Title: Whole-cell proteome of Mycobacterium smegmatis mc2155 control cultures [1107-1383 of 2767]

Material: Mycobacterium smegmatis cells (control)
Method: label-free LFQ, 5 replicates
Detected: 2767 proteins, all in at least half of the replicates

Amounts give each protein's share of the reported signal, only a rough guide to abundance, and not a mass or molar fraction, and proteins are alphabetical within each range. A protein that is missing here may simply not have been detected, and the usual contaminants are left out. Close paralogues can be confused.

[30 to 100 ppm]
Gene name	Description
arcA	Arginine deiminase
argR	Arginine repressor
aroE	Shikimate-5-dehydrogenase
aroK	Shikimate kinase
azoR	FMN-dependent NADH-azoreductase
cheR	CheR methyltransferase, SAM binding domain protein
coaA	Pantothenate kinase
cobG	Precorrin-3B synthase
cobK	Precorrin-6x reductase
cobM	Precorrin-4 C11-methyltransferase
cpfC	Coproporphyrin III ferrochelatase
dacB	Carboxypeptidase DacB
derK	D-erythrulose kinase
dgt	Deoxyguanosinetriphosphate triphosphohydrolase-like protein
dnaA	Chromosomal replication initiator protein DnaA
dnaG	DNA primase
eccCb1	ESX-1 secretion system protein EccCb1
eltD	Erythritol/L-threitol dehydrogenase
era	GTPase Era
folK	2-amino-4-hydroxy-6-hydroxymethyldihydropteridine pyrophosphokinase
frc	Formyl-CoA:oxalate CoA-transferase
gabD2	Putative succinate-semialdehyde dehydrogenase [NADP(+)]
gatC	Aspartyl/glutamyl-tRNA(Asn/Gln) amidotransferase subunit C
glgB	1,4-alpha-glucan branching enzyme GlgB
glgM	Alpha-maltose-1-phosphate synthase
gmk	Guanylate kinase
hemA	Glutamyl-tRNA reductase
hisB	Imidazoleglycerol-phosphate dehydratase
hisH	Imidazole glycerol phosphate synthase subunit HisH
htpX	Protease HtpX homolog
impA	Inositol-1-monophosphatase ImpA
ispH	4-hydroxy-3-methylbut-2-enyl diphosphate reductase
kdc	Alpha-keto-acid decarboxylase
lerK	L-erythrulose 1-kinase
menD	2-succinyl-5-enolpyruvyl-6-hydroxy-3-cyclohexene-1-carboxylate synthase
metXA	Homoserine O-acetyltransferase
miaB	tRNA-2-methylthio-N(6)-dimethylallyladenosine synthase
mnmA	tRNA-specific 2-thiouridylase MnmA
MSMEG_0048	Pyridoxamine 5-phosphate oxidase family protein
MSMEG_0050	Cell wall synthesis protein Wag31
MSMEG_0053	CobQ/CobB/MinD/ParA nucleotide binding domain-containing protein
MSMEG_0069	Translation initiation factor IF-2 protein
MSMEG_0071	ESX-1 secretion-associated protein EspK
MSMEG_0084	Phosphocarrier protein hpr
MSMEG_0097	Oxidoreductase, zinc-binding dehydrogenase family protein
MSMEG_0100	Phosphotyrosine protein phosphatase ptpb
MSMEG_0121	Rhamnolipids biosynthesis 3-oxoacyl-[acyl-carrier-protein] reductase
MSMEG_0131	AMP-binding enzyme, putative
MSMEG_0194	Serine esterase, cutinase family protein
MSMEG_0215	YhhW family protein
MSMEG_0268	Transcriptional regulator, GntR family protein
MSMEG_0269	3-oxoacyl-[acyl-carrier-protein] reductase
MSMEG_0282	Ethyl tert-butyl ether degradation protein EthD
MSMEG_0309	Aldehyde dehydrogenase family protein
MSMEG_0491	Transcriptional regulator, LacI family protein
MSMEG_0502	Glucosidase
MSMEG_0535	GntR-family protein transcriptional regulator
MSMEG_0603	Putative acyl-CoA dehydrogenase
MSMEG_0608	Glyoxalase family protein
MSMEG_0614	Putative S-adenosyl-L-methionine-dependent methyltransferase MSMEG_0614/MSMEI_0598
MSMEG_0638	Conserved hypothetical proline and threonine rich protein
MSMEG_0688	Aspartate aminotransferase
MSMEG_0695	Isoniazid inductible protein IniA
MSMEG_0760	Thioesterase family protein
MSMEG_0790	Hydrolase, NUDIX family protein
MSMEG_0828	Immunogenic protein MPT63
MSMEG_0833	Fis family transcriptional regulator
MSMEG_0834	Tuberculin related peptide
MSMEG_0866	DNA or RNA helicase of superfamily protein II
MSMEG_0867	Hydrolase
MSMEG_0887	Chorismate synthase
MSMEG_0889	Aldehyde dehydrogenase
MSMEG_0897	Four-carbon acid sugar kinase family protein
MSMEG_0923	DUF2993 domain-containing protein
MSMEG_0927	DUF2505 domain-containing protein
MSMEG_0939	Ppx/GppA phosphatase family protein
MSMEG_0940	Transmembrane protein
MSMEG_0944	DNA binding domain, excisionase family protein
MSMEG_0975	CobQ/CobB/MinD/ParA nucleotide binding domain-containing protein
MSMEG_0978	Aminotransferase, class V superfamily protein
MSMEG_1039	Periplasmic binding protein
MSMEG_1055	Hexapeptide transferase family protein
MSMEG_1077	Cell entry (Mce) related family protein
MSMEG_1089	Uncharacterized protein
MSMEG_1090	Amidase
MSMEG_1238	Type III restriction enzyme, res subunit
MSMEG_1243	DUF4007 domain-containing protein
MSMEG_1245	Phosphoadenosine phosphosulfate reductase
MSMEG_1305	TetR family protein regulatory protein
MSMEG_1332	Uncharacterized protein
MSMEG_1352	Hydrolase, alpha/beta fold family protein
MSMEG_1356	DinB superfamily protein
MSMEG_1387	Putative acyl-CoA dehydrogenase
MSMEG_1528	Cutinase
MSMEG_1529	Cutinase
MSMEG_1544	PduO protein
MSMEG_1661	D-alanyl-D-alanine carboxypeptidase
MSMEG_1671	Succinate dehydrogenase hydrophobic membrane anchor protein SdhD
MSMEG_1701	Purine nucleoside phosphorylase
MSMEG_1734	Gamma-glutamylcyclotransferase
MSMEG_1736	Glycerol-3-phosphate dehydrogenase
MSMEG_1762	Piperideine-6-carboxylic acid dehydrogenase
MSMEG_1808	Fe-S metabolism associated SufE
MSMEG_1823	TIGR03089 family protein
MSMEG_1884	Uncharacterized protein
MSMEG_1920	Diacylglycerol kinase, catalytic region
MSMEG_1925	Isochorismate synthase DhbC
MSMEG_1926	Phosphoglycerate mutase family protein
MSMEG_1940	Hydrolase, alpha/beta fold family protein
MSMEG_1950	CsbD family protein
MSMEG_1981	Deazaflavin-dependent nitroreductase family protein
MSMEG_2007	Putative HpcE protein
MSMEG_2070	Acyl-CoA dehydrogenase family protein
MSMEG_2163	Aldehyde dehydrogenase
MSMEG_2173	GntR-family protein transcriptional regulator
MSMEG_2268	Rieske domain-containing protein
MSMEG_2350	Probable S-adenosylmethionine-dependent methyltransferase MSMEG_2350/MSMEI_2290
MSMEG_2359	Methionine synthase, vitamin-B12 independent
MSMEG_2417	Metal-binding protein, possibly nucleic-acid binding protein
MSMEG_2468	L-carnitine dehydratase/bile acid-inducible protein F
MSMEG_2475	Putative oxidoreductase YdbC
MSMEG_2488	[NADP+] succinate-semialdehyde dehydrogenase
MSMEG_2571	Cupin 2, conserved barrel
MSMEG_2593	Gnat-family protein acetyltransferase
MSMEG_2597	Aldehyde dehydrogenase
MSMEG_2614	ElaA protein
MSMEG_2647	Metallophosphoesterase
MSMEG_2651	Alkanesulfonate monooxygenase family protein
MSMEG_2657	Peptidase, M16 family protein
MSMEG_2690	DNA translocase FtsK
MSMEG_2756	DUF7455 domain-containing protein
MSMEG_2768	OB-fold nucleic acid binding domain protein
MSMEG_2778	Ribonuclease D
MSMEG_2850	Mycobacterial family protein 11 protein
MSMEG_2963	Bacterial extracellular solute-binding protein, family protein 5
MSMEG_3034	Metallopeptidase, M24 family protein
MSMEG_3119	ABC transporter, ATP-binding subunit
MSMEG_3142	HTH-type transcriptional repressor AcnR
MSMEG_3148	DUF58 domain-containing protein
MSMEG_3173	L-asparaginase
MSMEG_3175	Pseudouridine synthase
MSMEG_3226	Glutamate synthase, NADH/nadph, small subunit
MSMEG_3237	ATP-binding protein
MSMEG_3269	Putative sugar ABC transporter ATP-binding protein
MSMEG_3379	2-deoxy-D-gluconate 3-dehydrogenase
MSMEG_3422	D-isomer specific 2-hydroxyacid dehydrogenase, NAD-binding
MSMEG_3426	Short chain dehydrogenase
MSMEG_3434	Peptidyl-prolyl cis-trans isomerase
MSMEG_3478	Aminopyrimidine aminohydrolase
MSMEG_3489	SGNH hydrolase-type esterase domain-containing protein
MSMEG_3494	Putative secreted protein
MSMEG_3500	Peroxide stress protein YaaA
MSMEG_3515	3-alpha-(Or 20-beta)-hydroxysteroid dehydrogenase
MSMEG_3569	EthD domain-containing protein
MSMEG_3576	Alpha-amylase 3
MSMEG_3657	Succinate dehydrogenase
MSMEG_3663	Oxidoreductase
MSMEG_3685	Transmembrane protein
MSMEG_3704	3-alpha-hydroxysteroid dehydrogenase
MSMEG_3741	Segregation and condensation protein B
MSMEG_3745	MutT/nudix family protein
MSMEG_3766	Uncharacterized protein
MSMEG_3822	Regulatory protein GntR, HTH
MSMEG_3863	Pyridoxamine 5-phosphate oxidase family protein
MSMEG_3888	Protein pafC
MSMEG_3903	Low molecular weight antigen MTB12
MSMEG_3906	tRNA (adenine(58)-N(1))-methyltransferase TrmI
MSMEG_3933	diacylglycerol O-acyltransferase
MSMEG_3962	Lactate 2-monooxygenase
MSMEG_4043	Amidohydrolase 2
MSMEG_4116	3-hydroxybutyryl-CoA dehydrogenase
MSMEG_4121	GntR-family protein transcriptional regulator
MSMEG_4128	Methyltransferase type 12 domain-containing protein
MSMEG_4220	Pyridoxal phosphate homeostasis protein
MSMEG_4261	Ubiquinol-cytochrome c reductase cytochrome c subunit
MSMEG_4295	Hydrolase, alpha/beta fold family protein
MSMEG_4302	Adenylate cyclase, putative
MSMEG_4305	Phosphoglycerate mutase
MSMEG_4309	Low molecular weight protein-tyrosine-phosphatase
MSMEG_4337	Beta-lactamase
MSMEG_4361	DUF1918 domain-containing protein
MSMEG_4381	Amidase
MSMEG_4391	Acyl-CoA dehydrogenase-family protein
MSMEG_4450	Alpha/beta hydrolase
MSMEG_4471	MarR-family protein transcriptional regulator
MSMEG_4479	Uncharacterized protein
MSMEG_4484	Putative conserved transmembrane protein
MSMEG_4553	GAF domain, putative
MSMEG_4557	ABC transporter, ATP-binding protein
MSMEG_4558	PemK-like protein
MSMEG_4572	DNA polymerase III, delta subunit
MSMEG_4668	Oxidoreductase alpha (Molybdopterin) subunit
MSMEG_4695	Protozoan/cyanobacterial globin family protein
MSMEG_4704	Acyltransferase family protein
MSMEG_4917	Tetratricopeptide repeat domain protein
MSMEG_4967	Luciferase-like domain-containing protein
MSMEG_5006	Phosphohistidine phosphatase
MSMEG_5029	Alkanal monooxygenase alpha chain
MSMEG_5065	Mg/Co/Ni transporter MgtE
MSMEG_5087	Cytokinin riboside 5-monophosphate phosphoribohydrolase
MSMEG_5164	Zinc-type alcohol dehydrogenase-like protein
MSMEG_5182	2-Nitropropane dioxygenase
MSMEG_5215	Deazaflavin-dependent nitroreductase family protein
MSMEG_5362	Transmembrane protein
MSMEG_5414	Septum formation initiator subfamily protein, putative
MSMEG_5420	Tat-translocated enzyme
MSMEG_5430	Retinol dehydrogenase 13
MSMEG_5440	Deoxyribonuclease
MSMEG_5442	Glutamate dehydrogenase
MSMEG_5511	von Willebrand factor, type A
MSMEG_5513	Serine/threonine-protein kinase PknE
MSMEG_5568	Clavaldehyde dehydrogenase
MSMEG_5592	Luciferase-like domain-containing protein
MSMEG_5666	DUF2630 domain-containing protein
MSMEG_5677	Mycothiol-dependent maleylpyruvate isomerase metal-binding domain-containing protein
MSMEG_5691	DUF3027 domain-containing protein
MSMEG_5702	Molybdenum cofactor synthesis domain protein
MSMEG_5705	Helicase XPB/Ssl2 N-terminal domain-containing protein
MSMEG_5726	Uncharacterized protein
MSMEG_5736	Cyclase/dehydrase
MSMEG_5774	tRNA-dihydrouridine synthase
MSMEG_5792	Peroxynitrite isomerase 2
MSMEG_5795	4-amino-4-deoxychorismate lyase
MSMEG_5827	Glyoxalase family protein
MSMEG_5935	ATP-dependent DNA helicase
MSMEG_6024	Acetoacetyl-CoA synthase
MSMEG_6036	Biphenyl-2,3-diol 1,2-dioxygenase
MSMEG_6037	2-hydroxy-6-ketonona-2,4-dienedioic acid hydrolase
MSMEG_6059	IrpA
MSMEG_6112	Hydrolase
MSMEG_6141	N-acyl-D-glutamate amidohydrolase
MSMEG_6150	4-carboxymuconolactone decarboxylase
MSMEG_6153	DNA polymerase III subunit delta
MSMEG_6182	Transmembrane protein
MSMEG_6183	Serine protease
MSMEG_6208	Palmitoyl-CoA hydrolase
MSMEG_6215	SIMPL domain-containing protein
MSMEG_6243	Response regulator receiver domain protein
MSMEG_6253	Fur family protein transcriptional regulator
MSMEG_6399	Antigen 85-C
MSMEG_6411	Uncharacterized protein
MSMEG_6425	Rhodanese-like domain protein
MSMEG_6482	Secreted protein
MSMEG_6483	Methyltransferase type 11
MSMEG_6585	Acyl-CoA dehydrogenase
MSMEG_6595	Secreted protein
MSMEG_6597	Hydrolase of the alpha/beta superfamily protein
MSMEG_6602	Oxidoreductase
MSMEG_6686	Glutaryl-CoA dehydrogenase
MSMEG_6730	Putative oxidoreductase YdbC
MSMEG_6743	Lactoylglutathione lyase
MSMEG_6752	Glucanase
MSMEG_6921	UPF0301 protein MSMEG_6921/MSMEI_6732
MSMEG_6935	N-acetylmuramoyl-L-alanine amidase
murE	UDP-N-acetylmuramoyl-L-alanyl-D-glutamate--2,6-diaminopimelate ligase
mutT1	8-oxo-(d)GTP phosphatase
nagA	N-acetylglucosamine-6-phosphate deacetylase
nrdR	Transcriptional repressor NrdR
oppD	ABC transporter, ATP-binding protein OppD
potA	Spermidine/putrescine import ATP-binding protein PotA
purU	Formyltetrahydrofolate deformylase
pyrF	Orotidine 5'-phosphate decarboxylase
pyrR	Bifunctional protein PyrR
rdgB	dITP/XTP pyrophosphatase
relA	GTP pyrophosphokinase
rimM	Ribosome maturation factor RimM
rsfS	Ribosomal silencing factor RsfS
selD	Selenide, water dikinase
thiS	Thiamine biosynthesis protein ThiS
thyX	Flavin-dependent thymidylate synthase
trmB	tRNA (guanine-N(7)-)-methyltransferase
truB	tRNA pseudouridine synthase B
ttfA	Trehalose monomycolate transport factor A
uppS	Decaprenyl diphosphate synthase
wrbA	NAD(P)H:quinone oxidoreductase, type IV
xypA	Xylitol-binding protein
ybaK	Cys-tRNA(Pro)/Cys-tRNA(Cys) deacylase